# ER lumen protein-retaining receptor B (ERD2B) in Arabidopsis thaliana

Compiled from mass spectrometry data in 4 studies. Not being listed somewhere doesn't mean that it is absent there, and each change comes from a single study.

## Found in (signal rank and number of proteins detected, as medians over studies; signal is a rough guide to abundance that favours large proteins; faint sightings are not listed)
seed	no. 3900 of 7800 (1 study)

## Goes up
8-day-old dark-grown seedlings of Arabidopsis thaliana; lon1-1 mutant vs wild type Col-0: 2.6x (n=3)

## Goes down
seeds of Arabidopsis thaliana accession Cvi-0; imbibed (48 h) vs after-ripened seeds, monosomal fraction: 3.6x (n=3)
seeds of Arabidopsis thaliana accession Cvi-0 vs seeds of Arabidopsis thaliana accession Col-0; Cvi-0 vs Col-0, imbibed seeds, polysomal fraction: 5.8x (n=3)
shoots of Arabidopsis thaliana seedlings; 48 h phosphate resupply vs continued phosphate starvation: 5.8x (n=4)